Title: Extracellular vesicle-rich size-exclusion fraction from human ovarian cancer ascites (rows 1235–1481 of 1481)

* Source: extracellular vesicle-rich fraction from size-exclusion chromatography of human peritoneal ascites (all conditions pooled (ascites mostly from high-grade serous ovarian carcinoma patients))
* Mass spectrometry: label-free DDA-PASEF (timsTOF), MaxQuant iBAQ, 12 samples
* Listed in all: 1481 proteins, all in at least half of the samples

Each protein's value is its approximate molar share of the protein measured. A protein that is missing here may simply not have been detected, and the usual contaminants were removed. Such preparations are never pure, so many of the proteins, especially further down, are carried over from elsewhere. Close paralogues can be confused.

gene_name,protein,share (ppm),seen_in,usual_location
EIF3H,Eukaryotic translation initiation factor 3 subunit H,8,10/12,cytoplasm
FLRT2,Leucine-rich repeat transmembrane protein FLRT2,7.9,8/12,cell membrane and endoplasmic reticulum
CAVIN2,Caveolae-associated protein 2,7.9,6/12,cytoplasm and cytosol
NNT,"NAD(P) transhydrogenase, mitochondrial",7.9,8/12,mitochondrion
SLC19A3,Thiamine transporter 2,7.9,6/12,membrane
BAIAP2L1,BAR/IMD domain-containing adapter protein 2-like 1,7.9,9/12,cytoplasm and cytoskeleton
MARS1,"Methionine--tRNA ligase, cytoplasmic",7.8,7/12,cytoplasm and cytosol
KIF5B,Kinesin-1 heavy chain,7.8,10/12,cytoplasm and cytoskeleton
EFR3A,Protein EFR3 homolog A,7.8,9/12,cell membrane and cytoplasm
DYNLT1,Dynein light chain Tctex-type 1,7.8,6/12,Golgi and cytoplasm
SLC7A5,Large neutral amino acids transporter small subunit 1,7.8,8/12,apical cell membrane and cell membrane
TUBB3,Tubulin beta-3 chain,7.7,7/12,cytoplasm and cytoskeleton
P4HA1,Prolyl 4-hydroxylase subunit alpha-1,7.7,9/12,endoplasmic reticulum
TMEM30A,Cell cycle control protein 50A,7.6,7/12,membrane and cell membrane
SERPINA10,Protein Z-dependent protease inhibitor,7.6,7/12,secreted
ITGA2B,Integrin alpha-IIb,7.6,7/12,membrane
CHMP3,Charged multivesicular body protein 3,7.6,6/12,cytoplasm and cytosol
MTAP,S-methyl-5'-thioadenosine phosphorylase,7.5,6/12,cytoplasm and nucleus
TBXAS1,Thromboxane-A synthase,7.5,7/12,endoplasmic reticulum
LRRC25,Leucine-rich repeat-containing protein 25,7.4,6/12,membrane and cytoplasm
COLGALT1,Procollagen galactosyltransferase 1,7.4,9/12,endoplasmic reticulum
KHDRBS1,"KH domain-containing, RNA-binding, signal transduction-associated protein 1",7.3,7/12,nucleus and cytoplasm
TTYH3,Protein tweety homolog 3,7.1,9/12,cell membrane
PSMD2,26S proteasome non-ATPase regulatory subunit 2,7.1,9/12,
FMNL1,Formin-like protein 1,7.1,10/12,cytoplasm and cell membrane
LSP1,Lymphocyte-specific protein 1,7.1,8/12,cell membrane
EPHA2,Ephrin type-A receptor 2,7.1,9/12,cell membrane and cell projection
TPD52L2,Tumor protein D54,6.9,7/12,
OXSR1,Serine/threonine-protein kinase OSR1,6.9,9/12,cytoplasm
SNRPB/SNRPN,Small nuclear ribonucleoprotein-associated proteins B and B',6.8,6/12,cytoplasm and cytosol
SLC25A24,Mitochondrial adenyl nucleotide antiporter SLC25A24,6.8,7/12,mitochondrion
OTUB1,Ubiquitin thioesterase OTUB1,6.8,6/12,cytoplasm
CAPN5,Calpain-5,6.7,8/12,
DHX9,ATP-dependent RNA helicase A,6.7,7/12,nucleus and nucleoplasm
TAP2,Antigen peptide transporter 2,6.7,8/12,endoplasmic reticulum
VARS1,Valine--tRNA ligase,6.7,9/12,
ACSL1,Long-chain-fatty-acid--CoA ligase 1,6.6,7/12,mitochondrion and peroxisome
CPN1,Carboxypeptidase N catalytic chain,6.6,7/12,secreted and extracellular space
POR,NADPH--cytochrome P450 reductase,6.6,7/12,endoplasmic reticulum
PIP4K2A,Phosphatidylinositol 5-phosphate 4-kinase type-2 alpha,6.6,8/12,cell membrane and nucleus
STK10,Serine/threonine-protein kinase 10,6.5,11/12,cell membrane
HVCN1,Voltage-gated hydrogen channel 1,6.4,7/12,cell membrane and apical cell membrane
FAM162A,Protein FAM162A,6.4,6/12,mitochondrion
SLC30A1,Proton-coupled zinc antiporter SLC30A1,6.4,7/12,cell membrane and basolateral cell membrane
ATXN10,Ataxin-10,6.4,7/12,cytoplasm and perinuclear region
SEPTIN10,Septin-10,6.4,6/12,cytoplasm and cytoskeleton
VPS4B,Vacuolar protein sorting-associated protein 4B,6.4,7/12,late endosome membrane
HNRNPF,Heterogeneous nuclear ribonucleoprotein F,6.3,6/12,nucleus and nucleoplasm
C5AR1,C5a anaphylatoxin chemotactic receptor 1,6.3,7/12,cell membrane and cytoplasmic vesicle
PDHB,"Pyruvate dehydrogenase E1 component subunit beta, mitochondrial",6.3,6/12,mitochondrion
SDHA,"Succinate dehydrogenase [ubiquinone] flavoprotein subunit, mitochondrial",6.3,6/12,mitochondrion
SHMT2,"Serine hydroxymethyltransferase, mitochondrial",6.3,7/12,mitochondrion and cytoplasm
GALNT1,Polypeptide N-acetylgalactosaminyltransferase 1,6.2,6/12,Golgi and secreted
F13B,Coagulation factor XIII B chain,6.2,8/12,secreted
SCRN1,Secernin-1,6.2,7/12,cytoplasm
VPS29,Vacuolar protein sorting-associated protein 29,6.2,6/12,cytoplasm and membrane
MAN1A1,"Mannosyl-oligosaccharide 1,2-alpha-mannosidase IA",6.2,6/12,Golgi
AHSA1,Activator of 90 kDa heat shock protein ATPase homolog 1,6.2,7/12,cytoplasm and cytosol
CAD,Multifunctional protein CAD,6.1,9/12,cytoplasm and nucleus
FAF2,FAS-associated factor 2,6,7/12,cytoplasm and lipid droplet
DYNC1I2,Cytoplasmic dynein 1 intermediate chain 2,6,8/12,cytoplasm and cytoskeleton
RAB6A,Ras-related protein Rab-6A,6,6/12,Golgi and cytoplasmic vesicle
ITGB3,Integrin beta-3,6,7/12,cell membrane and cell projection
PLEK,Pleckstrin,5.9,7/12,
PTGS1,Prostaglandin G/H synthase 1,5.9,6/12,microsome membrane and endoplasmic reticulum
EIF4A2,Eukaryotic initiation factor 4A-II,5.9,8/12,
DLD,"Dihydrolipoyl dehydrogenase, mitochondrial",5.9,6/12,mitochondrion and nucleus
PLOD1,"Procollagen-lysine,2-oxoglutarate 5-dioxygenase 1",5.9,8/12,rough endoplasmic reticulum membrane
USP5,Ubiquitin carboxyl-terminal hydrolase 5,5.9,10/12,cytoplasm and stress granule
SH3BP4,SH3 domain-binding protein 4,5.9,8/12,membrane and clathrin-coated pit
ITGAL,Integrin alpha-L,5.8,10/12,cell membrane
EPHB2,Ephrin type-B receptor 2,5.8,8/12,cell membrane and cell projection
FKBP15,FK506-binding protein 15,5.8,7/12,cytoplasm and cell projection
HNRNPDL,Heterogeneous nuclear ribonucleoprotein D-like,5.8,7/12,nucleus and cytoplasm
PKP1,Plakophilin-1,5.8,11/12,cell junction and desmosome
SCCPDH,Saccharopine dehydrogenase-like oxidoreductase,5.8,7/12,
PSMC5,26S proteasome regulatory subunit 8,5.8,8/12,cytoplasm and nucleus
ACTR1B,Beta-centractin,5.8,6/12,cytoplasm and cytoskeleton
CLDND1,Claudin domain-containing protein 1,5.7,6/12,cell junction and tight junction
LTB4R,Leukotriene B4 receptor 1,5.6,7/12,cell membrane
MNDA,Myeloid cell nuclear differentiation antigen,5.6,6/12,nucleus and cytoplasm
SEC62,Translocation protein SEC62,5.5,8/12,endoplasmic reticulum
CYC1,"Cytochrome c1, heme protein, mitochondrial",5.5,6/12,mitochondrion
PITPNA,Phosphatidylinositol transfer protein alpha isoform,5.5,8/12,cytoplasm and nucleus
IARS1,"Isoleucine--tRNA ligase, cytoplasmic",5.5,8/12,cytoplasm and cytosol
NARS1,"Asparagine--tRNA ligase, cytoplasmic",5.4,6/12,cytoplasm
MYO18A,Unconventional myosin-XVIIIa,5.4,10/12,Golgi and cytoplasm
CS,"Citrate synthase, mitochondrial",5.4,6/12,mitochondrion
YKT6,Synaptobrevin homolog YKT6,5.4,7/12,cytoplasm and cytosol
VTI1B,Vesicle transport through interaction with t-SNAREs homolog 1B,5.4,7/12,early endosome membrane and late endosome membrane
TLR2,Toll-like receptor 2,5.4,9/12,membrane and cytoplasmic vesicle
IPO9,Importin-9,5.4,8/12,cytoplasm and nucleus
RPL26/RPL26L1,Large ribosomal subunit protein uL24,5.3,6/12,cytoplasm
ADPGK,ADP-dependent glucokinase,5.3,6/12,secreted
LRRC59,Leucine-rich repeat-containing protein 59,5.3,8/12,microsome membrane and endoplasmic reticulum
PSMC2,26S proteasome regulatory subunit 7,5.3,6/12,cytoplasm
SIGLEC7,Sialic acid-binding Ig-like lectin 7,5.2,6/12,membrane
CFHR5,Complement factor H-related protein 5,5.2,6/12,secreted
ADGRG2,Adhesion G-protein coupled receptor G2,5.1,6/12,apical cell membrane
PSMB8,Proteasome subunit beta type-8,5.1,7/12,cytoplasm and nucleus
TKFC,Triokinase/FMN cyclase,5,10/12,
TSPAN6,Tetraspanin-6,5,7/12,membrane
PTP4A2,Protein tyrosine phosphatase type IVA 2,5,7/12,cell membrane and early endosome
DIAPH1,Protein diaphanous homolog 1,4.9,10/12,cell membrane and cell projection
PDGFRB,Platelet-derived growth factor receptor beta,4.9,7/12,cell membrane and cytoplasmic vesicle
DNAJA2,DnaJ homolog subfamily A member 2,4.9,7/12,membrane
ERAP1,Endoplasmic reticulum aminopeptidase 1,4.9,8/12,endoplasmic reticulum
PLIN1,Perilipin-1,4.9,7/12,endoplasmic reticulum and lipid droplet
CRKL,Crk-like protein,4.9,6/12,
F10,Coagulation factor X,4.8,6/12,secreted
BCAT1,"Branched-chain-amino-acid aminotransferase, cytosolic",4.8,6/12,cytoplasm
TRAM1,Translocating chain-associated membrane protein 1,4.8,6/12,endoplasmic reticulum
NPR1,Atrial natriuretic peptide receptor 1,4.8,6/12,membrane
GLOD4,Glyoxalase domain-containing protein 4,4.8,8/12,mitochondrion
PYGB,"Glycogen phosphorylase, brain form",4.8,11/12,
GLUD1,"Glutamate dehydrogenase 1, mitochondrial",4.8,8/12,mitochondrion and endoplasmic reticulum
MFSD10,Major facilitator superfamily domain-containing protein 10,4.7,7/12,nucleus and cell membrane
PSMA3,Proteasome subunit alpha type-3,4.6,6/12,cytoplasm and nucleus
ABI3,ABI gene family member 3,4.6,6/12,cytoplasm
ATP6V1H,V-type proton ATPase subunit H,4.6,6/12,cytoplasmic vesicle and clathrin-coated vesicle membrane
MMP2,72 kDa type IV collagenase,4.6,8/12,secreted and extracellular space
HSPA2,Heat shock-related 70 kDa protein 2,4.6,7/12,cytoplasm and cytoskeleton
ZMPSTE24,CAAX prenyl protease 1 homolog,4.6,6/12,endoplasmic reticulum and nucleus
PEPD,Xaa-Pro dipeptidase,4.5,7/12,
PTPRF,Receptor-type tyrosine-protein phosphatase F,4.5,10/12,membrane
COG4,Conserved oligomeric Golgi complex subunit 4,4.5,9/12,cytoplasm and cytosol
ZC3HAV1,Zinc finger CCCH-type antiviral protein 1,4.5,12/12,cytoplasm and nucleus
PLIN3,Perilipin-3,4.4,6/12,lipid droplet and endosome membrane
LIMS1,LIM and senescent cell antigen-like-containing domain protein 1,4.3,6/12,cell junction and focal adhesion
DBN1,Drebrin,4.3,8/12,cytoplasm and cell projection
DDRGK1,DDRGK domain-containing protein 1,4.2,6/12,endoplasmic reticulum
MTCH2,Mitochondrial carrier homolog 2,4.2,6/12,mitochondrion
TM9SF2,Transmembrane 9 superfamily member 2,4.1,6/12,endosome membrane and Golgi
CORO1C,Coronin-1C,4.1,6/12,cell membrane and cell projection
PEX11B,Peroxisomal membrane protein 11B,4.1,6/12,peroxisome
SACM1L,Phosphatidylinositol-3-phosphatase SAC1,4,7/12,endoplasmic reticulum and Golgi
LARS1,"Leucine--tRNA ligase, cytoplasmic",4,8/12,cytoplasm
SIGLEC9,Sialic acid-binding Ig-like lectin 9,3.9,6/12,membrane
TWF2,Twinfilin-2,3.9,6/12,cytoplasm and cytoskeleton
GET3,ATPase GET3,3.9,6/12,cytoplasm and endoplasmic reticulum
G6PD,Glucose-6-phosphate 1-dehydrogenase,3.9,8/12,cytoplasm and cytosol
IKBIP,Inhibitor of nuclear factor kappa-B kinase-interacting protein,3.9,6/12,endoplasmic reticulum
PSMF1,Proteasome inhibitor PI31 subunit,3.9,6/12,cytoplasm and endoplasmic reticulum
MEAK7,MTOR-associated protein MEAK7,3.8,10/12,membrane and cytoplasm
ACO2,"Aconitate hydratase, mitochondrial",3.8,7/12,mitochondrion
OLFML2B,Olfactomedin-like protein 2B,3.8,6/12,secreted
FRMD4B,FERM domain-containing protein 4B,3.7,7/12,cytoplasm and cytoskeleton
MYO1F,Unconventional myosin-If,3.7,9/12,
NACA,"Nascent polypeptide-associated complex subunit alpha, muscle-specific form",3.7,10/12,cytoplasm and nucleus
NOMO1,BOS complex subunit NOMO1,3.7,7/12,endoplasmic reticulum
GOLM1,Golgi membrane protein 1,3.7,8/12,Golgi
PRKCB,Protein kinase C beta type,3.6,8/12,cytoplasm and nucleus
IL1RAP,Interleukin-1 receptor accessory protein,3.6,6/12,cell membrane and secreted
FASN,Fatty acid synthase,3.6,10/12,cytoplasm and melanosome
ADD3,Gamma-adducin,3.6,7/12,cytoplasm and cytoskeleton
PLCB3,"1-phosphatidylinositol 4,5-bisphosphate phosphodiesterase beta-3",3.6,8/12,cytoplasm and membrane
SCP2,Sterol carrier protein 2,3.6,6/12,peroxisome and cytoplasm
PPL,Periplakin,3.6,8/12,cell junction and desmosome
ERGIC2,Endoplasmic reticulum-Golgi intermediate compartment protein 2,3.6,7/12,endoplasmic reticulum and Golgi
SF3B1,Splicing factor 3B subunit 1,3.6,8/12,nucleus
USO1,General vesicular transport factor p115,3.5,6/12,cytoplasm and cytosol
LAMA2,Laminin subunit alpha-2,3.4,9/12,secreted and extracellular space
TALDO1,Transaldolase,3.4,6/12,nucleus and cytoplasm
HMOX2,Heme oxygenase 2,3.3,6/12,microsome membrane and endoplasmic reticulum
SLK,STE20-like serine/threonine-protein kinase,3.2,8/12,cytoplasm
EIF4G1,Eukaryotic translation initiation factor 4 gamma 1,3.2,6/12,cytoplasm and nucleus
JAK1,Tyrosine-protein kinase JAK1,3.1,9/12,endomembrane system
C2CD5,C2 domain-containing protein 5,3.1,9/12,cytoplasmic vesicle membrane and cytoplasm
DMBT1,Scavenger receptor cysteine-rich domain-containing protein DMBT1,3.1,7/12,secreted
PAK2,Serine/threonine-protein kinase PAK 2,3,6/12,cytoplasm and nucleus
PTPRA,Receptor-type tyrosine-protein phosphatase alpha,2.9,8/12,cell membrane and cell junction
FBN1,Fibrillin-1,2.9,10/12,secreted and extracellular space
NCEH1,Neutral cholesterol ester hydrolase 1,2.9,6/12,cell membrane and microsome
TCIRG1,V-type proton ATPase 116 kDa subunit a 3,2.9,7/12,membrane
NOP56,Nucleolar protein 56,2.9,7/12,nucleus and nucleolus
EPS15,Epidermal growth factor receptor substrate 15,2.9,6/12,cytoplasm and cell membrane
COPS2,COP9 signalosome complex subunit 2,2.8,6/12,cytoplasm and nucleus
CYFIP2,Cytoplasmic FMR1-interacting protein 2,2.8,11/12,cytoplasm and nucleus
MRC2,C-type mannose receptor 2,2.8,7/12,membrane
ERBB2,Receptor tyrosine-protein kinase erbB-2,2.8,9/12,cell membrane and cell projection
GFPT1,Glutamine--fructose-6-phosphate aminotransferase [isomerizing] 1,2.8,6/12,
TTN,Titin,2.8,9/12,cytoplasm and nucleus
EPHB4,Ephrin type-B receptor 4,2.8,7/12,cell membrane
ANKFY1,Rabankyrin-5,2.7,7/12,cytoplasm and endosome membrane
MMP9,Matrix metalloproteinase-9,2.7,7/12,secreted and extracellular space
PMM2,Phosphomannomutase 2,2.7,7/12,cytoplasm
SPTLC2,Serine palmitoyltransferase 2,2.6,6/12,endoplasmic reticulum
CDC23,Cell division cycle protein 23 homolog,2.6,6/12,
DNAJC13,DnaJ homolog subfamily C member 13,2.6,8/12,early endosome and early endosome membrane
PI4KA,Phosphatidylinositol 4-kinase alpha,2.5,8/12,cytoplasm and cell membrane
KTN1,Kinectin,2.5,8/12,endoplasmic reticulum
PAICS,Bifunctional phosphoribosylaminoimidazole carboxylase/phosphoribosylaminoimidazole succinocarboxamide synthetase,2.4,6/12,
RELN,Reelin,2.4,6/12,secreted and extracellular space
NSF,Vesicle-fusing ATPase,2.4,7/12,cytoplasm
P3H1,Prolyl 3-hydroxylase 1,2.4,6/12,endoplasmic reticulum and secreted
LRRC47,Leucine-rich repeat-containing protein 47,2.3,6/12,
CUL3,Cullin-3,2.3,6/12,nucleus and Golgi
SF3B3,Splicing factor 3B subunit 3,2.2,8/12,nucleus
DIP2B,Disco-interacting protein 2 homolog B,2.2,6/12,cell projection and dendrite
BCHE,Cholinesterase,2.2,6/12,secreted
AP1B1,AP-1 complex subunit beta-1,2.2,7/12,Golgi and cytoplasmic vesicle
STAB1,Stabilin-1,2.2,6/12,membrane
APEH,Acylamino-acid-releasing enzyme,2.1,6/12,cytoplasm
PRKCI,Protein kinase C iota type,2.1,6/12,cytoplasm and membrane
AKAP12,A-kinase anchor protein 12,2.1,7/12,cytoplasm and cell cortex
CUL7,Cullin-7,2.1,8/12,cytoplasm and cytoskeleton
SQOR,"Sulfide:quinone oxidoreductase, mitochondrial",2.1,6/12,mitochondrion
ITGA6,Integrin alpha-6,2,10/12,cell membrane
CPT1A,"Carnitine O-palmitoyltransferase 1, liver isoform",2,6/12,mitochondrion
DDX6,Probable ATP-dependent RNA helicase DDX6,2,7/12,cytoplasm and p-body
ALG2,"Alpha-1,3/1,6-mannosyltransferase ALG2",2,6/12,endoplasmic reticulum
PLXNA1,Plexin-A1,2,9/12,cell membrane
HDLBP,Vigilin,1.9,6/12,cytoplasm and nucleus
RHPN2,Rhophilin-2,1.9,6/12,cytoplasm and perinuclear region
XPO7,Exportin-7,1.9,8/12,cytoplasm and nucleus
IL6ST,Interleukin-6 receptor subunit beta,1.9,7/12,cell membrane and secreted
GOT1,"Aspartate aminotransferase, cytoplasmic",1.8,6/12,cytoplasm
PTPN6,Tyrosine-protein phosphatase non-receptor type 6,1.8,7/12,cytoplasm and nucleus
ROR2,Tyrosine-protein kinase transmembrane receptor ROR2,1.7,6/12,cell membrane
SNX17,Sorting nexin-17,1.7,6/12,cytoplasm and early endosome
TBC1D10A,TBC1 domain family member 10A,1.7,6/12,cell projection and microvillus
PARP1,Poly [ADP-ribose] polymerase 1,1.6,6/12,chromosome and nucleus
NCKAP1L,Nck-associated protein 1-like,1.6,7/12,cell membrane and cytoplasm
PSAP,Prosaposin,1.6,6/12,lysosome and secreted
ANGPTL2/ANGPTL1,Angiopoietin-related protein 2,1.6,7/12,secreted
ITGAX,Integrin alpha-X,1.5,7/12,membrane
TXNRD1,"Thioredoxin reductase 1, cytoplasmic",1.5,6/12,cytoplasm and nucleus
PRPS1,Ribose-phosphate pyrophosphokinase 1,1.5,6/12,
RIPOR1,Rho family-interacting cell polarization regulator 1,1.4,6/12,cytoplasm and Golgi
QARS1,Glutamine--tRNA ligase,1.4,7/12,cytoplasm and cytosol
AFDN,Afadin,1.3,6/12,cell junction and adherens junction
VPS13C,Intermembrane lipid transfer protein VPS13C,1.3,7/12,mitochondrion and lipid droplet
PLIN4,Perilipin-4,1.3,6/12,cell membrane and cytoplasm
AGPS,"Alkyldihydroxyacetonephosphate synthase, peroxisomal",1.2,6/12,peroxisome
ESYT2,Extended synaptotagmin-2,1.2,7/12,cell membrane and endoplasmic reticulum
ABCC1,Multidrug resistance-associated protein 1,1.2,8/12,cell membrane and basolateral cell membrane
HUWE1,E3 ubiquitin-protein ligase HUWE1,1.2,9/12,cytoplasm and nucleus
DDB1,DNA damage-binding protein 1,1.2,7/12,cytoplasm and nucleus
SLC12A7,Solute carrier family 12 member 7,1.2,7/12,cell membrane
DYNC1LI2,Cytoplasmic dynein 1 light intermediate chain 2,1.1,6/12,cytoplasm and cytoskeleton
MME,Neprilysin,1.1,6/12,cell membrane
PYGL,"Glycogen phosphorylase, liver form",1.1,6/12,cytoplasm and cytosol
FAM120A,Constitutive coactivator of PPAR-gamma-like protein 1,1.1,6/12,cytoplasm and cell membrane
CDC42BPB,Serine/threonine-protein kinase MRCK beta,0.96,6/12,cytoplasm and cell membrane
DLG1,Disks large homolog 1,0.56,6/12,cell membrane and basolateral cell membrane
EPPK1,Epiplakin,0.41,7/12,cytoplasm and cytoskeleton
PLXNA4,Plexin-A4,0.39,6/12,cell membrane